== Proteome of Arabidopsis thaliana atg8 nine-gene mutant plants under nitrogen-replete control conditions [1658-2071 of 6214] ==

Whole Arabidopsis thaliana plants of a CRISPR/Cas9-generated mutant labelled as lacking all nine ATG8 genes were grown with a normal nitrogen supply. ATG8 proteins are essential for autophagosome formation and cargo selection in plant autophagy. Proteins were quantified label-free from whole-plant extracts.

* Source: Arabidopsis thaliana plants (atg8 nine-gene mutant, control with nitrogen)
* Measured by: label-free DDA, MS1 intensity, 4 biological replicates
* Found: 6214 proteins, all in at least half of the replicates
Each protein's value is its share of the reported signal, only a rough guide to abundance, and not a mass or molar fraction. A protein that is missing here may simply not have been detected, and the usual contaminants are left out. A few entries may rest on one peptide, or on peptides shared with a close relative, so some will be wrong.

Rank	Gene name	Description	Abundance (ppm)
1658	GH3.15	Indole-3-acetic acid-amido synthetase GH3.15	66
1659	NAPRT1	Nicotinate phosphoribosyltransferase 1	66
1660	GLCNAC1PUT1	UDP-N-acetylglucosamine diphosphorylase 1	66
1661	EMB2768	Tyrosine--tRNA ligase, chloroplastic/mitochondrial	66
1662	At1g52730	Serine-threonine kinase receptor-associated protein	66
1663	RPS21C	Small ribosomal subunit protein eS21y	66
1664	MAP70.2	Microtubule-associated protein 70-2	66
1665	At5g51950	Uncharacterized protein At5g51950	66
1666	WPP2	WPP domain-containing protein 2	66
1667	At4g09040	Uncharacterized protein AT4g09040	66
1668	At1g21680	DPP6 N-terminal domain-like protein	66
1669	ABCF4	ABC transporter F family member 4	65
1670	PAP6	Plastid-lipid-associated protein 6, chloroplastic	65
1671	At4g01870	TolB protein-like protein	65
1672	RFS5	Probable galactinol--sucrose galactosyltransferase 5	65
1673	At1g07990	Uncharacterized protein At1g07990	65
1674	FSD2	Superoxide dismutase [Fe] 2, chloroplastic	65
1675	At4g29680	Alkaline-phosphatase-like family protein	65
1676	PER57	Peroxidase 57	65
1677	B''ALPHA	Serine/threonine protein phosphatase 2A regulatory subunit B''alpha	65
1678	PSAL	Photosystem I reaction center subunit XI, chloroplastic	64
1679	EFTS	Elongation factor Ts, mitochondrial	64
1680	rpl23-A	Large ribosomal subunit protein uL23cz/uL23cy	64
1681	At5g54750	Trafficking protein particle complex subunit	64
1682	At1g77550	At1g77550	64
1683	AT3G23570.2		64
1684	At4g33760	Aspartate--tRNA ligase, chloroplastic/mitochondrial	64
1685	FLA1	Fasciclin-like arabinogalactan protein 1	64
1686	CYTB5-C	Cytochrome B5 isoform C	64
1687	FIM5	Fimbrin-5	63
1688	At1g28680	COUMARIN SYNTHASE	63
1689	MAP1B	Methionine aminopeptidase 1B, chloroplastic	63
1690	NRP2	NAP1-related protein 2	63
1691	At5g45170	Haloacid dehalogenase-like hydrolase (HAD) superfamily protein	63
1692	ISPF	2-C-methyl-D-erythritol 2,4-cyclodiphosphate synthase, chloroplastic	63
1693	PRA1D	PRA1 family protein D	63
1694	At1g27090	(thale cress) hypothetical protein	63
1695	At5g01010	Uncharacterized protein At5g01010	63
1696	At5g39410	Probable mitochondrial saccharopine dehydrogenase-like oxidoreductase At5g39410	63
1697	At1g66680	AR401	62
1698	AT3G07720.1		62
1699	CSE	Caffeoylshikimate esterase	62
1700	VIPP1	Membrane-associated protein VIPP1, chloroplastic	62
1701	CBF5	H/ACA ribonucleoprotein complex subunit 4	62
1702	PPOX1	Pyridoxine/pyridoxamine 5'-phosphate oxidase 1, chloroplastic	62
1703	BOB1	Protein BOBBER 1	62
1704	PRMT13	Probable histone-arginine methyltransferase 1.3	62
1705	PFP-BETA2	Pyrophosphate--fructose 6-phosphate 1-phosphotransferase subunit beta 2	62
1706	At5g47030	ATP synthase subunit delta', mitochondrial	62
1707	AKHSDH2	Bifunctional aspartokinase/homoserine dehydrogenase 2, chloroplastic	62
1708	RGGB	RGG repeats nuclear RNA binding protein B	62
1709	ATHX	Thioredoxin X, chloroplastic	62
1710	ITPK4	Inositol 1,3,4-trisphosphate 5/6-kinase 4	62
1711	HSP90-3	Heat shock protein 90-3	62
1712	At3g05625	At3g05625	62
1713	BSL1	Serine/threonine-protein phosphatase BSL1	62
1714	STT3B	Dolichyl-diphosphooligosaccharide--protein glycosyltransferase subunit STT3B	61
1715	At1g02080	Uncharacterized protein At1g02080	61
1716	CCT6B	T-complex protein 1 subunit zeta 2	61
1717	TIM9	Mitochondrial import inner membrane translocase subunit TIM9	61
1718	GRXC4	Glutaredoxin-C4	61
1719	DHDPS2	4-hydroxy-tetrahydrodipicolinate synthase 2, chloroplastic	61
1720	AMY3	Alpha-amylase 3, chloroplastic	61
1721	RPN13	26S proteasome regulatory subunit RPN13	61
1722	At1g17220	Translation initiation factor IF-2, chloroplastic	61
1723	HSP70-2	Heat shock 70 kDa protein 2	61
1724	At1g69510	cAMP-regulated phosphoprotein 19-related protein	61
1725	OPR1	12-oxophytodienoate reductase 1	61
1726	TRS130	Trafficking protein particle complex II-specific subunit 130 homolog	61
1727	At3g07230	Wound-induced basic protein	61
1728	U2A'	U2 small nuclear ribonucleoprotein A'	61
1729	CSN5A	COP9 signalosome complex subunit 5a	61
1730	IDH2	Isocitrate dehydrogenase [NAD] regulatory subunit 2, mitochondrial	60
1731	At2g47710	Adenine nucleotide alpha hydrolases-like superfamily protein	60
1732	VPS32.2	Vacuolar protein sorting-associated protein 32 homolog 2	60
1733	OVA5	Lysine--tRNA ligase, chloroplastic/mitochondrial	60
1734	RPL34B	Large ribosomal subunit protein eL34y	60
1735	SEC24B	Protein transport protein SEC24 B	60
1736	TUBA6	Tubulin alpha-6 chain	60
1737	At1g51060	Probable histone H2A.1	60
1738	At4g21105	Cytochrome-c oxidase/ electron carrier	60
1739	At1g16700	NADH dehydrogenase [ubiquinone] iron-sulfur protein 8-B, mitochondrial	60
1740	AT1G20220.1		60
1741	PIP2-4	Probable aquaporin PIP2-4	60
1742	PP2AB2	Serine/threonine protein phosphatase 2A 55 kDa regulatory subunit B beta isoform	59
1743	At2g20690	Riboflavin synthase	59
1744	At1g65820	Glutathione S-transferase 3, mitochondrial	59
1745	ZDS1	Zeta-carotene desaturase, chloroplastic/chromoplastic	59
1746	FRO1	NADH dehydrogenase [ubiquinone] iron-sulfur protein 4, mitochondrial	59
1747	UGT78D1	Flavonol-3-O-rhamnosyltransferase	59
1748	IMPL1	Phosphatase IMPL1, chloroplastic	59
1749	GLYR2	Glyoxylate/succinic semialdehyde reductase 2, chloroplastic	59
1750	SOQ1	Protein SUPPRESSOR OF QUENCHING 1, chloroplastic	59
1751	BCA5	Beta carbonic anhydrase 5, chloroplastic	59
1752	MPC4	Mitochondrial pyruvate carrier 4	59
1753	rpl36	Large ribosomal subunit protein bL36c	59
1754	At1g14210	Uncharacterized protein	59
1755	CLPP6	ATP-dependent Clp protease proteolytic subunit 6, chloroplastic	59
1756	rpoA	DNA-directed RNA polymerase subunit alpha	58
1757	At5g16210	AT5g16210/T21H19_130	58
1758	AAC2	ADP,ATP carrier protein 2, mitochondrial	58
1759	PETE	Plastocyanin minor isoform, chloroplastic	58
1760	At4g35850	Pentatricopeptide repeat-containing protein At4g35850, mitochondrial	58
1761	RPS5A	Small ribosomal subunit protein uS7z	58
1762	PTAC16	Protein PLASTID TRANSCRIPTIONALLY ACTIVE 16, chloroplastic	58
1763	PIP1-5	Probable aquaporin PIP1-5	58
1764	MES3	Methylesterase 3	58
1765	VIP1	Inositol hexakisphosphate and diphosphoinositol-pentakisphosphate kinase VIP1	58
1766	CRD1	Magnesium-protoporphyrin IX monomethyl ester [oxidative] cyclase, chloroplastic	58
1767	At4g32285	Probable clathrin assembly protein At4g32285	58
1768	PFD2	Prefoldin subunit 2	58
1769	PIP2-7	Aquaporin PIP2-7	57
1770	LOG8	Cytokinin riboside 5'-monophosphate phosphoribohydrolase LOG8	57
1771	MAGO	Protein mago nashi homolog	57
1772	rps14	Small ribosomal subunit protein uS14c	57
1773	RPN2B	26S proteasome non-ATPase regulatory subunit 1 homolog B	57
1774	DRP3A	Dynamin-related protein 3A	57
1775	SYT1	Synaptotagmin-1	57
1776	CCD1	Carotenoid 9,10(9',10')-cleavage dioxygenase 1	57
1777	At3g13160	Small ribosomal subunit protein mS79 (rPPR3b)	57
1778	At5g51830	Probable fructokinase-7	57
1779	PPI1	Proton pump-interactor 1	57
1780	FPGS1	Folylpolyglutamate synthase	57
1781	At1g29850	Programmed Cell Death protein 5	57
1782	ENODL14	Early nodulin-like protein 14	57
1783	BGLU21	Beta-glucosidase 21	57
1784	FHY	Bifunctional riboflavin kinase/FMN phosphatase	57
1785	UCH3	Ubiquitin carboxyl-terminal hydrolase 3	56
1786	PAD1	Proteasome subunit alpha type-7-A	56
1787	AT4G17720.1	INVOLVED IN rRNA PROCESSING 3, BPA1-Like 1	56
1788	PROC1	Pyrroline-5-carboxylate reductase	56
1789	CAO	Signal recognition particle 43 kDa protein, chloroplastic	56
1790	FAP3	Fatty-acid-binding protein 3, chloroplastic	56
1791	At2g33255	Haloacid dehalogenase-like hydrolase domain-containing protein At2g33255	56
1792	RTNLB3	Reticulon-like protein B3	56
1793	AT1G48860.1	5-enolpyruvylshikimate-3-phosphate synthase	56
1794	ECI2	Enoyl-CoA delta isomerase 2, peroxisomal	56
1795	At5g64250	Uncharacterized protein	56
1796	At1g44835	YbaK/aminoacyl-tRNA synthetase-associated domain-containing protein	56
1797	AAE5	Probable acyl-activating enzyme 5, peroxisomal	56
1798	AT3G28290.1		55
1799	At2g25970	K Homology domain-containing protein	55
1800	ERD7	Protein EARLY-RESPONSIVE TO DEHYDRATION 7, chloroplastic	55
1801	UGT71B7	UDP-glycosyltransferase 71B7	55
1802	At1g55890	Small ribosomal subunit protein mS78 (rPPR3a)	55
1803	At3g45190	SIT4 phosphatase-associated family protein	55
1804	atpF	ATP synthase subunit b, chloroplastic	55
1805	GLDH	L-galactono-1,4-lactone dehydrogenase, mitochondrial	55
1806	ABCF3	ABC transporter F family member 3	55
1807	LHCA2	Photosystem I chlorophyll a/b-binding protein 2, chloroplastic	55
1808	CYSD2	Bifunctional L-3-cyanoalanine synthase/cysteine synthase D2	55
1809	MKK2	Mitogen-activated protein kinase kinase 2	55
1810	GPAT8	Probable glycerol-3-phosphate acyltransferase 8	55
1811	FAAH	Fatty acid amide hydrolase	55
1812	At2g47380	Probable cytochrome c oxidase subunit 5C-1	55
1813	rpl32	Large ribosomal subunit protein bL32c	55
1814	SSL12	Protein STRICTOSIDINE SYNTHASE-LIKE 12	55
1815	RPL27B	Large ribosomal subunit protein eL27y	55
1816	At1g20050	Probable 3-beta-hydroxysteroid-Delta(8),Delta(7)-isomerase	55
1817	SBT1.8	Subtilisin-like protease SBT1.8	54
1818	PMRT15	Protein arginine N-methyltransferase 1.5	54
1819	GLCAK1	Glucuronokinase 1	54
1820	BETAA-AD	Beta-adaptin-like protein A	54
1821	RPL35AB	Large ribosomal subunit protein eL33z	54
1822	At2g21160	Translocon-associated protein subunit alpha	54
1823	At1g01080	RNA-binding (RRM/RBD/RNP motifs) family protein	54
1824	At1g43560	Thioredoxin Y2, chloroplastic	54
1825	IF3-2	Translation initiation factor IF3-2, chloroplastic	54
1826	At2g25280	Protein MEMO1	54
1827	DJ1F	DJ-1 protein homolog F	54
1828	CAS1	Cycloartenol synthase	54
1829	PYL1	Abscisic acid receptor PYL1	54
1830	At3g07470	DUF538 family protein	54
1831	MAM3	Methylthioalkylmalate synthase 3, chloroplastic	54
1832	AAO1	Indole-3-acetaldehyde oxidase	54
1833	PAP3	Probable plastid-lipid-associated protein 3, chloroplastic	54
1834	RPN1B	26S proteasome non-ATPase regulatory subunit 2 homolog B	54
1835	At5g13200	GEM-like protein 5	53
1836	At3g20820	Leucine-rich repeat-containing N-terminal plant-type domain-containing protein	53
1837	OVA4	Tryptophan--tRNA ligase, chloroplastic/mitochondrial	53
1838	SRK2A	Serine/threonine-protein kinase SRK2A	53
1839	COX6A	Cytochrome c oxidase subunit 6a, mitochondrial	53
1840	At1g11360	UspA domain-containing protein	53
1841	AP1M2	AP-1 complex subunit mu-2	53
1842	PRMT10	Protein arginine N-methyltransferase PRMT10	53
1843	At1g24360	3-oxoacyl-[acyl-carrier-protein] reductase, chloroplastic	53
1844	CSN2	COP9 signalosome complex subunit 2	53
1845	RPS14C	Small ribosomal subunit protein uS11x	53
1846	GAMMA-ADR	AP-1 complex subunit gamma-1	53
1847	GSTU16	Glutathione S-transferase U16	53
1848	LYSA1	Diaminopimelate decarboxylase 1, chloroplastic	52
1849	MAP2B	Methionine aminopeptidase 2B	52
1850	At5g19370	Rhodanese-like/PpiC domain-containing protein 12, chloroplastic	52
1851	RPL35AC	Large ribosomal subunit protein eL33y	52
1852	CHI1	Chalcone--flavanone isomerase 1	52
1853	MES10	Methylesterase 10	52
1854	At2g26780	ARM repeat superfamily protein	52
1855	At4g39150	AT4g39150/T22F8_50	52
1856	At1g33590	Leucine-rich repeat (LRR) family protein	52
1857	MLP31	MLP-like protein 31	52
1858	At2g42690	Phospholipase A1-IIdelta	52
1859	UGT76B1	UDP-glycosyltransferase 76B1	52
1860	At4g29490	Xaa-Pro dipeptidase	52
1861	UBP1C	Oligouridylate-binding protein 1C	51
1862	BGLU42	Beta-glucosidase 42	51
1863	OEP163	Outer envelope pore protein 16-3, chloroplastic/mitochondrial	51
1864	HAT	Zinc finger BED domain-containing protein DAYSLEEPER	51
1865	AT4G10750.1		51
1866	At1g23100	Protein groES	51
1867	At1g64710	Alcohol dehydrogenase-like 4	51
1868	SDRA	Short-chain dehydrogenase/reductase SDRA	51
1869	FTSZ1	Cell division protein FtsZ homolog 1, chloroplastic	51
1870	SOT8	Cytosolic sulfotransferase 8	51
1871	AT3G07480.1	mitochondrial complex I ferredoxin	51
1872	PFD5	Prefoldin subunit 5	51
1873	FBA4	Fructose-bisphosphate aldolase 4, cytosolic	51
1874	At1g70570	Anthranilate phosphoribosyltransferase	51
1875	LCMT1	Leucine carboxyl methyltransferase 1 homolog	51
1876	AT5G08060.1		51
1877	RAD23C	Ubiquitin receptor RAD23c	51
1878	ELF5A-3	Eukaryotic translation initiation factor 5A-3	51
1879	XTH4	Xyloglucan endotransglucosylase/hydrolase protein 4	51
1880	SDR1	(+)-neomenthol dehydrogenase	51
1881	SUS4	Sucrose synthase 4	51
1882	FSD3	Superoxide dismutase [Fe] 3, chloroplastic	51
1883	FREE1	Protein FREE1	50
1884	At3g59980	(thale cress) hypothetical protein	50
1885	CYCLASE2	Cyclase-like protein 2	50
1886	At3g23300	Probable methyltransferase PMT1	50
1887	At5g39590	oxidation resistance 5	50
1888	At2g21385	unknown protein.	50
1889	At5g20950	Beta-D-glucan exohydrolase-like protein	50
1890	ACBP4	Acyl-CoA-binding domain-containing protein 4	50
1891	XI-K	Myosin-17	50
1892	HMA5	Probable copper-transporting ATPase HMA5	50
1893	UAH	Ureidoglycolate hydrolase	50
1894	FKBP16-3	Peptidyl-prolyl cis-trans isomerase FKBP16-3, chloroplastic	50
1895	FKBP13	Peptidyl-prolyl cis-trans isomerase FKBP13, chloroplastic	50
1896	At5g48960	HAD-superfamily hydrolase, subfamily IG, 5'-nucleotidase	50
1897	ATTI4	Defensin-like protein 196	50
1898	At1g67680	Signal recognition particle subunit SRP72	50
1899	GRH1	GRR1-like protein 1	50
1900	CHLI2	Magnesium-chelatase subunit ChlI-2, chloroplastic	50
1901	At1g09150	(thale cress) hypothetical protein	50
1902	GRXS14	Monothiol glutaredoxin-S14, chloroplastic	49
1903	At2g33590	CCR(Cinnamoyl coA:NADP oxidoreductase)-like 1	49
1904	SAC9	Probable phosphoinositide phosphatase SAC9	49
1905	At5g10830	(thale cress) hypothetical protein	49
1906	XDH1	Xanthine dehydrogenase 1	49
1907	At4g05150	Uncharacterized protein AT4g05150	49
1908	At4g37550	Acetamidase/Formamidase family protein	49
1909	At2g46140	Desiccation-related protein At2g46140	49
1910	CYP98A3	Cytochrome P450 98A3	49
1911	HGO	Homogentisate 1,2-dioxygenase	49
1912	At3g29185	BIOGENESIS FACTOR REQUIRED FOR ATP SYNTHASE 1	49
1913	RUB1	Ubiquitin-NEDD8-like protein RUB1	49
1914	At5g21060	Homoserine dehydrogenase	49
1915	EBM	Mannosylglycoprotein endo-beta-mannosidase	49
1916	AATP2	ADP,ATP carrier protein 2, chloroplastic	49
1917	At2g03510	Expressed protein	49
1918	At4g30010	AT4g30010/F6G3_40	49
1919	RPL7A	Large ribosomal subunit protein uL30z	49
1920	At1g77710	Ubiquitin-fold modifier 1	49
1921	At5g21105	L-ascorbate oxidase	49
1922	SNX1	Sorting nexin 1	49
1923	VPS26A	Vacuolar protein sorting-associated protein 26A	49
1924	PRR2	Pinoresinol reductase 2	49
1925	RPS13B	Small ribosomal subunit protein uS15y	49
1926	ERF1-1	Eukaryotic peptide chain release factor subunit 1-1	49
1927	EIF4G	Eukaryotic translation initiation factor 4G	48
1928	At5g20400	(thale cress) hypothetical protein	48
1929	At2g35810	Ureidoglycolate hydrolase	48
1930	At1g14650	Probable splicing factor 3A subunit 1	48
1931	AT3G12670.1	CTP synthase 2, embryo defective 2742	48
1932	At4g09520	Uncharacterized protein AT4g09520	48
1933	EPSIN1	Clathrin interactor EPSIN 1	48
1934	ADT2	Arogenate dehydratase/prephenate dehydratase 2, chloroplastic	48
1935	CURT1A	Protein CURVATURE THYLAKOID 1A, chloroplastic	48
1936	MFDX1	Adrenodoxin-like protein 1, mitochondrial	48
1937	MIK2	MDIS1-interacting receptor like kinase 2	48
1938	NFS2	Cysteine desulfurase 1, chloroplastic	48
1939	WEB1	Protein WEAK CHLOROPLAST MOVEMENT UNDER BLUE LIGHT 1	48
1940	LACS6	Long chain acyl-CoA synthetase 6, peroxisomal	48
1941	WHY3	Single-stranded DNA-binding protein WHY3, chloroplastic	48
1942	XPB1	General transcription and DNA repair factor IIH helicase/translocase subunit XPB1	48
1943	LSM4	Sm-like protein LSM4	48
1944	PRXIID	Peroxiredoxin-2D	48
1945	PME3	Pectinesterase/pectinesterase inhibitor 3	48
1946	LTD	Protein LHCP TRANSLOCATION DEFECT	48
1947	At2g21270	ubiquitin fusion degradation 1	48
1948	IMPA4	Importin subunit alpha-4	48
1949	HAC1	Protein HIGH ARSENIC CONTENT 1, mitochondrial	48
1950	PSBS	Photosystem II 22 kDa protein, chloroplastic	48
1951	BSD2	Protein BUNDLE SHEATH DEFECTIVE 2, chloroplastic	47
1952	UGT71C5	UDP-glycosyltransferase 71C5	47
1953	PGLP2	Phosphoglycolate phosphatase 2	47
1954	CPK11	Calcium-dependent protein kinase 11	47
1955	At5g37475	Eukaryotic translation initiation factor 3 subunit J	47
1956	RPL9D	Large ribosomal subunit protein uL6x	47
1957	At3g03980	NADPH-dependent aldehyde reductase-like protein, chloroplastic	47
1958	AT5G14030.1		47
1959	At1g33040	Nascent polypeptide-associated complex subunit alpha-like protein 5	47
1960	LPA3	Protein LPA3	47
1961	At2g43610	Endochitinase At2g43610	47
1962	AT1G17100.1	cytosolic heme (tetrapyrrole) binding protein 1, haem-binding protein 1	47
1963	NAA10	N-terminal acetyltransferase A complex catalytic subunit NAA10	47
1964	LA1	La protein 1	47
1965	At4g27585	stomatin-like protein 1	47
1966	S-ACP-DES6	Stearoyl-[acyl-carrier-protein] 9-desaturase 6, chloroplastic	47
1967	ACCT1	Acetyl-CoA acetyltransferase 1	46
1968	4CLL5	Peroxisomal OPC-8:0-CoA ligase 1	46
1969	MORF9	Multiple organellar RNA editing factor 9, chloroplastic	46
1970	AT3G61990.1	O-MTase family 3 protein	46
1971	CYP74A	Allene oxide synthase, chloroplastic	46
1972	At2g43945	Cysteine sulfinate desulfinase/cysteine desulfurase and related enzymes	46
1973	COX5B-1	Cytochrome c oxidase subunit 5b-1, mitochondrial	46
1974	At4g33720	Pathogenesis-related protein 1	46
1975	QCR9	Cytochrome b-c1 complex subunit 9, mitochondrial	46
1976	At5g15320	ATP synthase E chain	46
1977	PER37	Peroxidase 37	46
1978	LSM2	Sm-like protein LSM2	46
1979	URH2	Probable uridine nucleosidase 2	46
1980	GPP1	(DL)-glycerol-3-phosphatase 1, mitochondrial	46
1981	MT-CYB	Cytochrome b	46
1982	URH1	Uridine nucleosidase 1	46
1983	PHOT1	Phototropin-1	46
1984	UEV1D	Ubiquitin-conjugating enzyme E2 variant 1D	46
1985	AT4G22010.1	SKU5 similar 4	46
1986	RIBA1	Bifunctional riboflavin biosynthesis protein RIBA 1, chloroplastic	46
1987	At5g47890	NADH dehydrogenase [ubiquinone] 1 alpha subcomplex subunit 2	45
1988	PPA4	Soluble inorganic pyrophosphatase 4	45
1989	RH12	DEAD-box ATP-dependent RNA helicase 12	45
1990	LACS9	Long chain acyl-CoA synthetase 9, chloroplastic	45
1991	At4g18030	Probable methyltransferase PMT14	45
1992	PPD5	PsbP domain-containing protein 5, chloroplastic	45
1993	OVA7	Serine--tRNA ligase, chloroplastic/mitochondrial	45
1994	FAHD1	Oxaloacetate tautomerase FAHD1, mitochondrial	45
1995	RPL34C	Large ribosomal subunit protein eL34x	45
1996	AXR1	NEDD8-activating enzyme E1 regulatory subunit AXR1	45
1997	PDS5A	Sister chromatid cohesion protein PDS5 homolog A	45
1998	RER4	Protein RETICULATA-RELATED 4, chloroplastic	45
1999	PSB27-1	Photosystem II repair protein PSB27-H1, chloroplastic	45
2000	RACK1C	Small ribosomal subunit protein RACK1x	45
2001	At4g29480	(thale cress) hypothetical protein	45
2002	FLA9	Fasciclin-like arabinogalactan protein 9	45
2003	At4g33360	farnesol dehydrogenase	45
2004	MEE4	NADH dehydrogenase [ubiquinone] 1 alpha subcomplex subunit 13-A	44
2005	At1g79990	Coatomer subunit beta'-1	44
2006	CDKA-1	Cyclin-dependent kinase A-1	44
2007	PSP	Phosphoserine phosphatase, chloroplastic	44
2008	At3g56130	biotin/lipoyl attachment domain containing 1, BCCP-Like Protein 3	44
2009	SCPL50	Serine carboxypeptidase-like 50	44
2010	FKBP15-2	Peptidyl-prolyl cis-trans isomerase FKBP15-2	44
2011	At1g50920	Nucleolar GTP-binding protein 1	44
2012	At3g47000	Glycosyl hydrolase family protein	44
2013	UGT73C3	UDP-glycosyltransferase 73C3	44
2014	SMT2	24-methylenesterol C-methyltransferase 2	44
2015	I-2	Protein phosphatase inhibitor 2	44
2016	At4g02340	soluble epoxide hydrolase	44
2017	At2g46540	At2g46540/F11C10.23	44
2018	At1g04850	UBA domain-containing protein	44
2019	FD3	Ferredoxin-3, chloroplastic	44
2020	LAP3	Leucine aminopeptidase 3, chloroplastic	44
2021	OEP161	Outer envelope pore protein 16-1, chloroplastic	44
2022	At1g42960	Carboxyltransferase Interactor1	44
2023	BPA1	Binding partner of ACD11 1	44
2024	CuAOzeta	Amine oxidase [copper-containing] zeta, peroxisomal	44
2025	PRMT11	Protein arginine N-methyltransferase 1.1	43
2026	At2g33220	NADH dehydrogenase [ubiquinone] 1 alpha subcomplex subunit 13-B	43
2027	At4g26220	Probable caffeoyl-CoA O-methyltransferase At4g26220	43
2028	CPK5	Calcium-dependent protein kinase 5	43
2029	AT5G65760.1		43
2030	EIF4B2	Eukaryotic translation initiation factor 4B2	43
2031	At1g14340	(thale cress) hypothetical protein	43
2032	At1g07040	2-oxoadipate dioxygenase/decarboxylase, chloroplastic	43
2033	TIF3D1	Eukaryotic translation initiation factor 3 subunit D	43
2034	FDC1	Ferredoxin C 1, chloroplastic	43
2035	INVE	Alkaline/neutral invertase E, chloroplastic	43
2036	BCE2	Lipoamide acyltransferase component of branched-chain alpha-keto acid dehydrogenase complex, mitochondrial	43
2037	At5g57950	PDZ domain-containing protein	43
2038	PME18	Pectinesterase/pectinesterase inhibitor 18	43
2039	psbE	Cytochrome b559 subunit alpha	43
2040	MTR4	DExH-box ATP-dependent RNA helicase DExH9	43
2041	RABA4A	Ras-related protein RABA4a	43
2042	RPL5B	Large ribosomal subunit protein uL18y	42
2043	At3g62310	Probable pre-mRNA-splicing factor ATP-dependent RNA helicase DEAH2	42
2044	NUDT7	Nudix hydrolase 7	42
2045	CSY2	Citrate synthase 2, peroxisomal	42
2046	PVA11	Vesicle-associated protein 1-1	42
2047	UXS5	UDP-glucuronic acid decarboxylase 5	42
2048	SCPL26	Serine carboxypeptidase-like 26	42
2049	CSI1	Protein CELLULOSE SYNTHASE INTERACTIVE 1	42
2050	CRT3	Calreticulin-3	42
2051	At4g18810	NAD(P)-binding Rossmann-fold superfamily protein	42
2052	RPL10AC	Large ribosomal subunit protein uL1x	42
2053	YKT61	VAMP-like protein YKT61	42
2054	At4g21110	AT4g21110/F7J7_50	42
2055	At5g52580	TBC1 domain family member 15	42
2056	DJ1D	Protein DJ-1 homolog D	42
2057	JAR1	Jasmonoyl--L-amino acid synthetase JAR1	42
2058	HMT-2	Homocysteine S-methyltransferase 2	42
2059	At3g01130	ATP synthase E chain	42
2060	BIG4	Brefeldin A-inhibited guanine nucleotide-exchange protein 4	42
2061	PFD6	Prefoldin subunit 6	42
2062	At2g02050	NADH dehydrogenase [ubiquinone] 1 beta subcomplex subunit 7	42
2063	At5g57460	TPLATE complex muniscin-like	42
2064	At5g62930	GDSL esterase/lipase At5g62930	42
2065	FTRA2	Ferredoxin-thioredoxin reductase subunit A2, chloroplastic	42
2066	At3g15980	Coatomer subunit beta'-3	41
2067	PDX11	Pyridoxal 5'-phosphate synthase subunit PDX1.1	41
2068	At1g62600	Flavin-containing monooxygenase FMO GS-OX-like 4	41
2069	SECA1	Protein translocase subunit SECA1, chloroplastic	41
2070	EIF2A	Eukaryotic translation initiation factor 2 subunit alpha	41
2071	DRG3	Developmentally-regulated G-protein 3	41